# Mtp Microsomal triacylglycerol transfer protein in Drosophila melanogaster

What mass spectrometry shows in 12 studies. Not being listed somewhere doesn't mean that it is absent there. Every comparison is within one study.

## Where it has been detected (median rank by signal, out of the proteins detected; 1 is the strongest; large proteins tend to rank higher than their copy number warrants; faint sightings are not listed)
- flight muscle [#490 of 2200 (1 study)]
- S2R+ cells [#680 of 4200 (1 study)]
- prepupa [#910 of 6900 (1 study)]
- larva [#930 of 5100 (2 studies, 410 to 1500)]
- embryo [#830 of 1600 (1 study)]
- whole body [#1600 of 4900 (2 studies, 1200 to 2000)]
- head [#1800 of 5300 (3 studies, 1600 to 1900)]
- testis [#2000 of 5700 (1 study)]

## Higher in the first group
- indirect flight muscles of adult Drosophila melanogaster | salm knockdown vs wild type | 1.7-fold (n=2)
- Drosophila S2R+ cells | Fl(2)d knockdown vs lacZ control knockdown | 1.6-fold (n=4)

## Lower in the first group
- fat body of third instar Drosophila melanogaster larvae | POLγ exonuclease-deficient mtDNA mutator vs tamas wild-type control | 1.5-fold (n=4)

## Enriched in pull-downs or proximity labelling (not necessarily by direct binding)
- NeutrAvidin pull-downs of biotinylated proteins from fat body of Drosophila melanogaster larvae 6 h after wing imaginal disc ablation | Golgi Mgat2-TurboID vs cytosolic V5-TurboID labeling | 3.6-fold (n=3)
- NeutrAvidin pull-downs of biotinylated proteins from fat body of Drosophila melanogaster larvae 6 h after wing imaginal disc ablation | ER BirA*G3-ER vs cytosolic V5-TurboID labeling | 4.7-fold (n=3)
- NeutrAvidin pull-downs of biotinylated proteins from fat body of Drosophila melanogaster larvae 0 h after wing imaginal disc ablation | Golgi Mgat2-TurboID vs cytosolic V5-TurboID labeling | 4.2-fold (n=3)
- NeutrAvidin pull-downs of biotinylated proteins from fat body of Drosophila melanogaster larvae 0 h after wing imaginal disc ablation | ER BirA*G3-ER vs cytosolic V5-TurboID labeling | 4.8-fold (n=3)
- NeutrAvidin pull-downs of biotinylated proteins from fat body of non-ablated Drosophila melanogaster larvae, sampled at the 6 h time point | Golgi Mgat2-TurboID vs lacZ without TurboID | 3.2-fold (n=3)

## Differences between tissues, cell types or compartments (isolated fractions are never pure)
- Drosophila melanogaster | jump muscle vs flight muscle | 1.7-fold higher (n=2)